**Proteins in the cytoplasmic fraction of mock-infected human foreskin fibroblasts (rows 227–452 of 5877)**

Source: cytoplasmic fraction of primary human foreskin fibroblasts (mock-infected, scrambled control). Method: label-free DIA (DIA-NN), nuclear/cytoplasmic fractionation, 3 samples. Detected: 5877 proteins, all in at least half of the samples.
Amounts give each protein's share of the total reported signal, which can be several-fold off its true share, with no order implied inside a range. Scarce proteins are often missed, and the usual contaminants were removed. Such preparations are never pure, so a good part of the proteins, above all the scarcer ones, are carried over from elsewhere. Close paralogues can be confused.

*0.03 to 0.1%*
• Alanine--tRNA ligase, cytoplasmic (AARS1): known location: cytoplasm and nucleus
• Acetyl-CoA acetyltransferase, mitochondrial (ACAT1): known location: mitochondrion
• ATP-citrate synthase (ACLY): known location: cytoplasm and cytosol
• Actin, cytoplasmic 2 (ACTG1): known location: cytoplasm and cytoskeleton
• Alpha-actinin-4 (ACTN4): known location: nucleus and cytoplasm
• Beta-centractin (ACTR1B/ACTR1A): known location: cytoplasm and cytoskeleton
• Actin-related protein 2 (ACTR2): known location: cytoplasm and cytoskeleton
• Actin-related protein 3 (ACTR3): known location: cytoplasm and cytoskeleton
• Adenosylhomocysteinase (AHCY): known location: cytoplasm and melanosome
• Adenylate kinase isoenzyme 1 (AK1): known location: cytoplasm
• Adenylate kinase 2, mitochondrial (AK2): known location: mitochondrion
• Aldo-keto reductase family 1 member A1 (AKR1A1): known location: cytoplasm and cytosol
• Aminopeptidase N (ANPEP): known location: cell membrane
• Annexin A11 (ANXA11): known location: cytoplasm and melanosome
• Annexin A4 (ANXA4): known location: zymogen granule membrane
• Adenine phosphoribosyltransferase (APRT): known location: cytoplasm
• Coatomer subunit delta (ARCN1): known location: cytoplasm and Golgi
• ADP-ribosylation factor 1 (ARF1): known location: Golgi and synapse
• Rho GTPase-activating protein 1 (ARHGAP1): known location: cytoplasm
• PRA1 family protein 3 (ARL6IP5): known location: endoplasmic reticulum and cell membrane
• Aspartyl/asparaginyl beta-hydroxylase (ASPH): known location: endoplasmic reticulum and sarcoplasmic reticulum membrane
• Sodium/potassium-transporting ATPase subunit alpha-1 (ATP1A1): known location: cell membrane and basolateral cell membrane
• ATP synthase peripheral stalk subunit OSCP, mitochondrial (ATP5PO): known location: mitochondrion
• Uncharacterized protein C10orf67, mitochondrial (C10orf67): known location: mitochondrion
• Calmodulin-1 (CALM1/CALM2/CALM3): known location: cytoplasm and cytoskeleton
• Cullin-associated NEDD8-dissociated protein 1 (CAND1): known location: cytoplasm and nucleus
• Calpain-1 catalytic subunit (CAPN1): known location: cytoplasm and cell membrane
• Calpain-2 catalytic subunit (CAPN2): known location: cytoplasm and cell membrane
• F-actin-capping protein subunit alpha-1 (CAPZA1): known location: cytoplasm and cytoskeleton
• F-actin-capping protein subunit beta (CAPZB): known location: cytoplasm and cytoskeleton
• Caveolin-1 (CAV1): known location: Golgi and cell membrane
• Caveolae-associated protein 3 (CAVIN3): known location: cytoplasm and membrane
• Carbonyl reductase [NADPH] 3 (CBR3): known location: cytoplasm
• T-complex protein 1 subunit beta (CCT2): known location: cytoplasm
• T-complex protein 1 subunit gamma (CCT3): known location: cytoplasm
• T-complex protein 1 subunit epsilon (CCT5): known location: cytoplasm and cytoskeleton
• T-complex protein 1 subunit zeta (CCT6A): known location: cytoplasm
• T-complex protein 1 subunit eta (CCT7): known location: cytoplasm
• T-complex protein 1 subunit theta (CCT8): known location: cytoplasm and cytoskeleton
• CD44 antigen (CD44): known location: cell membrane and cell projection
• Cell division control protein 42 homolog (CDC42): known location: cell membrane and cytoplasm
• Clathrin light chain A (CLTA): known location: cytoplasmic vesicle membrane and membrane
• Cytosolic non-specific dipeptidase (CNDP2): known location: cytoplasm
• Collagen alpha-1(VI) chain (COL6A1): known location: secreted and extracellular space
• Collagen alpha-2(VI) chain (COL6A2): known location: secreted and extracellular space
• Collagen alpha-3(VI) chain (COL6A3): known location: secreted and extracellular space
• Coatomer subunit alpha (COPA): known location: cytoplasm and Golgi
• Coatomer subunit beta (COPB1): known location: cytoplasm and Golgi
• Coatomer subunit beta' (COPB2): known location: cytoplasm and cytosol
• Coatomer subunit gamma-1 (COPG1): known location: cytoplasm and Golgi
• Coronin-1C (CORO1C): known location: cell membrane and cell projection
• Coactosin-like protein (COTL1): known location: cytoplasm and cytoskeleton
• Cytochrome c oxidase subunit 4 isoform 1, mitochondrial (COX4I1): known location: mitochondrion
• Citrate synthase, mitochondrial (CS): known location: mitochondrion
• Cysteine and glycine-rich protein 1 (CSRP1): known location: nucleus
• Src substrate cortactin (CTTN): known location: cytoplasm and cytoskeleton
• Dynactin subunit 2 (DCTN2): known location: cytoplasm and cytoskeleton
• D-dopachrome decarboxylase (DDT): known location: cytoplasm
• Delta(24)-sterol reductase (DHCR24): known location: endoplasmic reticulum and Golgi
• Dihydrolipoyllysine-residue succinyltransferase component of 2-oxoglutarate dehydrogenase complex, mitochondrial (DLST): known location: mitochondrion and nucleus
• Dipeptidyl peptidase 4 (DPP4): known location: secreted and cell membrane
• Dihydropyrimidinase-related protein 3 (DPYSL3): known location: cytoplasm and cell projection
• Destrin (DSTN)
• Cytoplasmic dynein 1 heavy chain 1 (DYNC1H1): known location: cytoplasm and cytoskeleton
• Eukaryotic translation initiation factor 2 subunit 1 (EIF2S1): known location: cytoplasm and stress granule
• Eukaryotic translation initiation factor 3 subunit E (EIF3E): known location: cytoplasm and nucleus
• Eukaryotic translation initiation factor 4B (EIF4B)
• Eukaryotic translation initiation factor 4H (EIF4H): known location: cytoplasm and perinuclear region
• Eukaryotic translation initiation factor 6 (EIF6): known location: cytoplasm and nucleus
• Epiplakin (EPPK1/PLEC): known location: cytoplasm and cytoskeleton
• Bifunctional glutamate/proline--tRNA ligase (EPRS1): known location: cytoplasm and cytosol
• S-formylglutathione hydrolase (ESD): known location: cytoplasm and cytoplasmic vesicle
• Extended synaptotagmin-1 (ESYT1): known location: endoplasmic reticulum and cell membrane
• Eukaryotic peptide chain release factor subunit 1 (ETF1): known location: cytoplasm
• Persulfide dioxygenase ETHE1, mitochondrial (ETHE1): known location: cytoplasm and nucleus
• RNA-binding protein EWS (EWSR1): known location: nucleus and cytoplasm
• Ezrin (EZR): known location: apical cell membrane and cell projection
• Ubiquitin-like FUBI-ribosomal protein eS30 fusion protein (FAU): known location: cytoplasm and nucleus
• Fibroblast growth factor 2 (FGF2): known location: secreted and nucleus
• Fumarate hydratase, mitochondrial (FH): known location: mitochondrion and cytoplasm
• Peptidyl-prolyl cis-trans isomerase FKBP2 (FKBP2): known location: endoplasmic reticulum
• Peptidyl-prolyl cis-trans isomerase FKBP9 (FKBP9): known location: endoplasmic reticulum
• Glycine--tRNA ligase (GARS1): known location: cytoplasm and cell projection
• Lysosomal acid glucosylceramidase (GBA1): known location: lysosome
• Rab GDP dissociation inhibitor beta (GDI2): known location: cytoplasm and membrane
• Glutamate dehydrogenase 1, mitochondrial (GLUD1): known location: mitochondrion and endoplasmic reticulum
• Aspartate aminotransferase, mitochondrial (GOT2): known location: mitochondrion and cell membrane
• Glucose-6-phosphate isomerase (GPI): known location: cytoplasm and secreted
• Trifunctional enzyme subunit alpha, mitochondrial (HADHA): known location: mitochondrion
• Trifunctional enzyme subunit beta, mitochondrial (HADHB): known location: mitochondrion and endoplasmic reticulum
• Vigilin (HDLBP): known location: cytoplasm and nucleus
• Beta-hexosaminidase subunit beta (HEXB): known location: lysosome and cytoplasmic vesicle
• Signal peptide peptidase (HM13): known location: endoplasmic reticulum and membrane
• High mobility group protein HMG-I/HMG-Y (HMGA1): known location: nucleus and chromosome
• Heterogeneous nuclear ribonucleoprotein D0 (HNRNPD): known location: nucleus and cytoplasm
• Isoleucine--tRNA ligase, cytoplasmic (IARS1): known location: cytoplasm and cytosol
• Isocitrate dehydrogenase [NADP] cytoplasmic (IDH1): known location: cytoplasm and cytosol
• Importin-5 (IPO5): known location: cytoplasm and nucleus
• Integrin alpha-5 (ITGA5): known location: cell membrane and cell junction
• Importin subunit beta-1 (KPNB1): known location: cytoplasm and nucleus
• Plastin-2 (LCP1/PLS3): known location: cytoplasm and cytoskeleton
• Protein ERGIC-53 (LMAN1): known location: endoplasmic reticulum and Golgi
• Prelamin-A/C (LMNA): known location: nucleus and nucleoplasm
• Leucine-rich PPR motif-containing protein, mitochondrial (LRPPRC): known location: mitochondrion and nucleus
• Microtubule-associated protein 1 light chain 3 alpha (MAP1LC3A): known location: cytoplasmic vesicle and autophagosome membrane
• Microtubule-associated protein 4 (MAP4): known location: cytoplasm and cytoskeleton
• Mitogen-activated protein kinase 1 (MAPK1): known location: cytoplasm and cytoskeleton
• Mitogen-activated protein kinase 3 (MAPK3): known location: cytoplasm and nucleus
• Myristoylated alanine-rich C-kinase substrate (MARCKS): known location: cell membrane and cytoplasm
• Matrix metalloproteinase-14 (MMP14): known location: cell membrane and melanosome
• C-1-tetrahydrofolate synthase, cytoplasmic (MTHFD1): known location: cytoplasm
• Myeloid-associated differentiation marker (MYADM): known location: membrane
• Unconventional myosin-Ic (MYO1C): known location: cytoplasm and nucleus
• Myoferlin (MYOF): known location: cell membrane and nucleus
• Nascent polypeptide-associated complex subunit alpha, muscle-specific form (NACA): known location: cytoplasm and nucleus
• N-acetyl-D-glucosamine kinase (NAGK)
• Nucleosome assembly protein 1-like 1 (NAP1L1): known location: nucleus and melanosome
• Asparagine--tRNA ligase, cytoplasmic (NARS1): known location: cytoplasm
• Protein Niban 2 (NIBAN2): known location: cytoplasm and cytosol
• Nucleoside diphosphate kinase A (NME1): known location: cytoplasm and nucleus
• Nucleoside diphosphate kinase B (NME2): known location: cytoplasm and cell projection
• Nicotinamide N-methyltransferase (NNMT): known location: cytoplasm
• Puromycin-sensitive aminopeptidase (NPEPPS): known location: cytoplasm and cytosol
• NAD(P)H dehydrogenase [quinone] 1 (NQO1): known location: cytoplasm and cytosol
• Sterol-4-alpha-carboxylate 3-dehydrogenase, decarboxylating (NSDHL): known location: endoplasmic reticulum and lipid droplet
• Obg-like ATPase 1 (OLA1): known location: cytoplasm and nucleus
• Prolyl 4-hydroxylase subunit alpha-2 (P4HA2): known location: endoplasmic reticulum
• Proliferation-associated protein 2G4 (PA2G4): known location: cytoplasm and nucleus
• Palladin (PALLD): known location: cytoplasm and cytoskeleton
• Protein disulfide-isomerase A4 (PDIA4): known location: endoplasmic reticulum and melanosome
• PDZ and LIM domain protein 7 (PDLIM7): known location: cytoplasm and cytoskeleton
• Xaa-Pro dipeptidase (PEPD)
• Profilin-2 (PFN2): known location: cytoplasm and cytoskeleton
• 6-phosphogluconate dehydrogenase, decarboxylating (PGD): known location: cytoplasm
• 6-phosphogluconolactonase (PGLS): known location: cytoplasm
• Prohibitin 1 (PHB1): known location: mitochondrion and nucleus
• Prohibitin-2 (PHB2): known location: mitochondrion and cytoplasm
• D-3-phosphoglycerate dehydrogenase (PHGDH)
• Plastin-3 (PLS3): known location: cytoplasm
• DNA polymerase delta catalytic subunit (POLD1): known location: nucleus
• Periplakin (PPL): known location: cell junction and desmosome
• Peroxiredoxin-2 (PRDX2): known location: cytoplasm
• Peroxiredoxin-4 (PRDX4): known location: cytoplasm and endoplasmic reticulum
• Glucosidase 2 subunit beta (PRKCSH): known location: endoplasmic reticulum
• DNA-dependent protein kinase catalytic subunit (PRKDC): known location: nucleus and nucleolus
• Proteasome subunit alpha type-1 (PSMA1): known location: cytoplasm and nucleus
• Proteasome subunit alpha type-3 (PSMA3): known location: cytoplasm and nucleus
• Proteasome subunit alpha type-4 (PSMA4): known location: cytoplasm and nucleus
• Proteasome subunit alpha type-6 (PSMA6): known location: cytoplasm and nucleus
• Proteasome subunit alpha type-7 (PSMA7): known location: cytoplasm and nucleus
• Proteasome subunit beta type-1 (PSMB1): known location: cytoplasm and nucleus
• Proteasome subunit beta type-2 (PSMB2): known location: cytoplasm and nucleus
• Proteasome subunit beta type-6 (PSMB6): known location: cytoplasm and nucleus
• Proteasome activator complex subunit 1 (PSME1)
• Polypyrimidine tract-binding protein 1 (PTBP1): known location: nucleus
• Prothymosin alpha (PTMA): known location: nucleus
• Ras-related protein Rab-10 (RAB10): known location: cytoplasmic vesicle membrane and Golgi
• Ras-related protein Rab-11B (RAB11B): known location: recycling endosome membrane and cytoplasmic vesicle
• Ras-related protein Rab-5C (RAB5C): known location: cell membrane and early endosome membrane
• Ras-related C3 botulinum toxin substrate 1 (RAC1): known location: cell membrane and melanosome
• Ras-related C3 botulinum toxin substrate 2 (RAC2/RAC1): known location: cytoplasm
• UV excision repair protein RAD23 homolog B (RAD23B): known location: nucleus and cytoplasm
• Reticulocalbin-1 (RCN1): known location: endoplasmic reticulum
• Reticulocalbin-3 (RCN3): known location: endoplasmic reticulum
• Rho-related GTP-binding protein RhoC (RHOC/RHOA): known location: cell membrane and cleavage furrow
• Large ribosomal subunit protein uL16 (RPL10): known location: cytoplasm
• Large ribosomal subunit protein uL1 (RPL10A): known location: cytoplasm
• Large ribosomal subunit protein uL13 (RPL13A): known location: cytoplasm
• Large ribosomal subunit protein eL15 (RPL15): known location: cytoplasm
• Large ribosomal subunit protein uL23 (RPL23A): known location: cytoplasm and nucleus
• Large ribosomal subunit protein eL24 (RPL24): known location: cytoplasm
• Large ribosomal subunit protein uL3 (RPL3): known location: nucleus and nucleolus
• Large ribosomal subunit protein eL30 (RPL30): known location: cytoplasm
• Large ribosomal subunit protein uL18 (RPL5): known location: cytoplasm and nucleus
• Large ribosomal subunit protein uL6 (RPL9): known location: cytoplasm
• Dolichyl-diphosphooligosaccharide--protein glycosyltransferase subunit 2 (RPN2): known location: endoplasmic reticulum
• Small ribosomal subunit protein eS17 (RPS17): known location: cytoplasm and nucleus
• Small ribosomal subunit protein eS19 (RPS19): known location: cytoplasm and nucleus
• Small ribosomal subunit protein uS12 (RPS23): known location: cytoplasm and cytosol
• Small ribosomal subunit protein eS24 (RPS24): known location: cytoplasm and nucleus
• Small ribosomal subunit protein eS4, X isoform (RPS4X): known location: cytoplasm and nucleus
• Small ribosomal subunit protein uS7 (RPS5): known location: cytoplasm and nucleus
• Ribosome-binding protein 1 (RRBP1): known location: endoplasmic reticulum
• Protein S100-A13 (S100A13): known location: cytoplasm and secreted
• Lysosome membrane protein 2 (SCARB2): known location: lysosome
• Sterol carrier protein 2 (SCP2): known location: peroxisome and cytoplasm
• Protein transport protein Sec23A (SEC23A): known location: cytoplasmic vesicle and copii-coated vesicle membrane
• Protein transport protein Sec61 subunit alpha isoform 1 (SEC61A1): known location: endoplasmic reticulum
• Protein transport protein Sec61 subunit beta (SEC61B): known location: endoplasmic reticulum
• Septin-11 (SEPTIN11): known location: cytoplasm and cytoskeleton
• Protein SET (SET): known location: cytoplasm and cytosol
• Protein Shroom3 (SHROOM3): known location: cell junction and adherens junction
• Signal-induced proliferation-associated protein 1 (SIPA1): known location: nucleus and cytoplasm
• Mitochondrial adenyl nucleotide antiporter SLC25A24 (SLC25A24): known location: mitochondrion
• Solute carrier family 25 member 3 (SLC25A3): known location: mitochondrion
• ADP/ATP translocase 2 (SLC25A5): known location: mitochondrion and membrane
• Amino acid transporter heavy chain SLC3A2 (SLC3A2): known location: apical cell membrane and cell membrane
• Sorting nexin-3 (SNX3): known location: early endosome and cytoplasmic vesicle
• Superoxide dismutase [Cu-Zn] (SOD1): known location: cytoplasm and nucleus
• Sulfide:quinone oxidoreductase, mitochondrial (SQOR): known location: mitochondrion
• Spermidine synthase (SRM)
• Serine/arginine-rich splicing factor 1 (SRSF1): known location: cytoplasm and nucleus
• Serine/arginine-rich splicing factor 3 (SRSF3): known location: nucleus and cytoplasm
• Hsc70-interacting protein (ST13/ST13P4): known location: cytoplasm
• Stress-induced-phosphoprotein 1 (STIP1): known location: cytoplasm and nucleus
• Stathmin (STMN1): known location: cytoplasm and cytoskeleton
• Activated RNA polymerase II transcriptional coactivator p15 (SUB1): known location: nucleus
• Heterogeneous nuclear ribonucleoprotein Q (SYNCRIP): known location: cytoplasm and microsome
• T-complex protein 1 subunit alpha (TCP1): known location: cytoplasm and cytosol
• Transferrin receptor protein 1 (TFRC): known location: cell membrane and melanosome
• Thrombospondin-1 (THBS1): known location: secreted and cell surface
• Translocator protein (TSPO): known location: mitochondrion
• Tubulin beta-2A chain (TUBB2A/TUBB2B): known location: cytoplasm and cytoskeleton
• Ubiquitin-conjugating enzyme E2 variant 1 (UBE2V1): known location: nucleus
• Ubiquitin-fold modifier 1 (UFM1): known location: nucleus and cytoplasm
• Valine--tRNA ligase (VARS1)
• Non-selective voltage-gated ion channel VDAC1 (VDAC1): known location: mitochondrion and cell membrane
• Non-selective voltage-gated ion channel VDAC2 (VDAC2): known location: mitochondrion and membrane
• Non-selective voltage-gated ion channel VDAC3 (VDAC3): known location: mitochondrion and membrane
• Vacuolar protein sorting-associated protein 26A (VPS26A): known location: cytoplasm and endosome membrane
• Vacuolar protein sorting-associated protein 35 (VPS35): known location: cytoplasm and membrane
• Vacuolar protein sorting-associated protein VTA1 homolog (VTA1): known location: cytoplasm and endosome membrane
• Tryptophan--tRNA ligase, cytoplasmic (WARS1): known location: cytoplasm
• Y-box-binding protein 1 (YBX1): known location: cytoplasm and nucleus
• 14-3-3 protein gamma (YWHAG): known location: cytoplasm and cytosol
• 14-3-3 protein eta (YWHAH)